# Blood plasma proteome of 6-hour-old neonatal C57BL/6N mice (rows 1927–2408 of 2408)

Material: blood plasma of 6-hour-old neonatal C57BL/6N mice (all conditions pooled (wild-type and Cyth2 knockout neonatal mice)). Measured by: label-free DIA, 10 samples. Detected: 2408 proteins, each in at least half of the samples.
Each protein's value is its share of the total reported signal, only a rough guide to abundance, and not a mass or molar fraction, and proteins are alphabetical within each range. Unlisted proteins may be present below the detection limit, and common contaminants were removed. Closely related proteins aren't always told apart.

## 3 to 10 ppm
Actg2; Ada; Adam23; Add1; Ago2; Ahcyl1; Ak2; Akr1b8; Akt2; Anxa3; Arih1; Art3; Bag6; Brk1; C1qbp; C4bpa; Camk2b/Camk2d/Camk2g; Cavin1; Cbx3; Cd14; Cirbp; Cnn3; Col6a6; Commd2; Cpped1; Crlf3.
Cyfip1; Dctn4; Ddc; Ddx3x; Ddx6; Dipk2b; Dlst; Dohh; Dpysl4; Dynlt1; Eif2a; Elavl1; Elp3; Epb41l2; Epdr1; Eps15l1; Faf1; Fut11; Fyn; Gaa; Galnt4; Gdf2; Gfra2; Ggct; Gmds; Gmppa.
Gmpr2; Grb10; Hk1; Hmgb3; Hook3; Huwe1; Larp1; Lrrn1; Ltbp1; Luc7l2; Magoh/Magohb; Map2; Map2k4; Mapre3; Mcm3; Mcts1; Mms19; Mpst; Naga; Naxd; Nek7; Nono; Nudt9; Obp1a; Paox; Pdhb.
Pef1; Pip4k2b; Ppih; Ppp1cc; Ppp2r5c; Ppp3ca; Prnp; Q9CX63 (Protein IL-40); Rgma; Rheb; Rimoc1; Rnf123; Rpia; Rpl32; Rrbp1; RtcA; Rtl1; S100a1; Sdcbp; Sec22b; Setd3; Sfpq; Sfr1; Slfn14; Smpd1; Srp54.
Tbcd; Tcea1; Thrsp; Tnpo3; Trnt1; Twf2; Tyro3; Ufd1; Uggt1; Urm1; Usp15; Usp4; Xirp1; Zpr1.

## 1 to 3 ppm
Abcf1; Abcg2; Abi1; Acat1; Adam10; Adi1; Ado; Adprs; Adrm1; Aebp1; Agr2.
Aida; Aip; Alox12; Ampd3; Ankle2; Ankrd2; Ap1g1; Ap1s1; Ap3b1; Ap3d1; Apbb1ip.
Appl1; Arfgap3; Arhgef1; Arl1; Arl8a/Arl8b; Armc6; Armt1; Arpc5l; Asrgl1; Atg7; Atp6ap2.
Bcl2l1; Cachd1; Cacna2d1; Casp6; Ccar2; Ccdc6; Cd2ap; Cd36; Cd84; Cdkn1b; Celsr2.
Cert1; Ciao1; Ckap4; Ckmt2; Clasp1; Clint1; Clstn3; Cnn2; Cnrip1; Cntn4; Commd3.
Commd9; Copg2; Cops7b; Cpm; Cpne1; Cpne3; Crtac1; Csde1; Csnk1a1; Ctbp1; Ctse.
Cul4a; Cx3cl1; Cyria; Dap; Ddx17; Ddx5; Dera; Dhx29; Diaph1; Dis3l2; Dnajb1.
Dnph1; Dpep1; Dpep2; Dpp4; Dpp9; Drg1; Dtd2; Eci1; Edc4; Edn3; Eef1e1.
Efl1; Efnb3; Eif2b2; Eif2b5; Eif4g2; Elp2; Enah; Epb41l3; Erh; Ermap; Etfb.
Fadd; Fam114a1; Fam114a2; Fbxo30; Fras1; Galk2; Galnt1; Galnt18; Gbp7; Gcnt1; Gimap4.
Gipc1; Glipr2; Glud1; Gmfg; Gnas; Golm2; Gphn; Gsk3b; Gtpbp1; Gusb; Gyg1.
Hadha; Hat1; Hcfc1; Hdgfl3; Hectd1; Hgh1; Hif1an; Hikeshi; Hnrnpa0; Hnrnpll; Hsf1.
Hspa9; Hypk; Idh3a; Igbp1; Igf2bp3; Ilf3; Ipo11; Kel; Kera; Kif2a; Kirrel1.
Kpna3; Kras; Lama4; Lamb3; Lamc2; Lars2; Lgalsl; Lmod3; Lpo; Lsamp; Luc7l3.
Mad2l1; Manba; Mapre2; Mcm2; Mcm4; Mettl26; Mien1; Mocs3; Msi2; Msrb3; Mvp.
Mybph; Myom3; Naa10; Naa20; Naa25; Nagk; Napg; Nat2; Ncapd2; Ndst1; Necap2.
Nek9; Nherf1; Nhlrc2; Nptxr; Nqo1; Nrxn3; Nsun2; Nucb2; Nudt16l1; Nup93; Oat.
Ogdh; Ogt; Oplah; Osbpl9; Osgep; Otub2; Oxct1; P01746 (Ig heavy chain V region 93G7); Pacsin3; Pak3/Pak2; Pcdh19.
Pdxp; Pip4k2a; Pkia; Pkn1; Pla2g4a; Plxnb1; Pofut2; Ppa2; Ppm1g; Ppp1cb; Ppp2r1b.
Ppp6r1; Prkaa1; Prpf19; Prtn3; Psmd10; Psmg2; Psph; Ptbp2; Ptgfrn; Ptprj; Purb.
Pxn; Pym1; Rab3il1; Rab5b; Rab8a; Ranbp10; Rcn2; Rfesd; Ric8a; Rigi; Rnaset2a/Rnaset2b.
Rnf114; Rpl37a; Rpn1; Rpn2; Rprd1b; S100a8; Saa1; Saal1; Sarnp; Sbf1; Scfd1.
Scpep1; Scrn2; Sec23b; Selenof; Sema3a; Septin5; Septin6; Setd7; Sf3b3; Sftpa1; Sh3bp1.
Sh3glb2; Sh3kbp1; Sh3pxd2b; Sirt2; Slc25a5; Smap; Smarcc1/Smarcc2; Smc2; Smtnl2; Smyd5; Snrnp70.
Snx4; Spag9; Srl; Srrt; Srsf4; St6galnac1; St8sia4; Stam; Stk38; Stub1; Tax1bp3.
Tgfb1; Thbs2; Thumpd1; Tkfc; Tmed2; Tmod3; Tnpo2; Tns1; Tpd52; Tsg101; Ube4b.
Ublcp1; Upf1; Usp10; Usp25; Usp28; Vac14; Vasp; Vdac2; Vegfd; Wdr26; Wnk1.
Xpo4; Xpo5; Xxylt1; Yod1.

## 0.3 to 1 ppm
Abcf2; Abraxas2; Aimp2; Amdhd2; Apaf1; Atg4b; Atp5f1d; Atxn2l; Babam1; Bsdc1; Ccdc124; Cd48; Ces1d; Cnot1; Dcxr; Dffa; Eif2b1.
Eng; FAM120A; Fkbp5; Gnl1; Gprc5a; Grwd1; H1-0; Herc4; Hgs; Hmgn5; Hspa12a; Irgq; Isg20; Klhl22; Man2c1; Mtco2; Mtr.
Ncf2; Obp2a; Pak1; Pck2; Pcnp; Phb1; Pip4k2c; Pithd1; Psip1; Ptprn2; Rbm12; Scly; Srpk2; Stx12; Suco; Tars3; Tbc1d24.
Tmem132e; Tmod1; Tomm34; Txnip; Usp7; Vamp8; Wbp2; Yap1.

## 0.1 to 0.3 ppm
Cdk1; Macf1; Map1a; Sdha.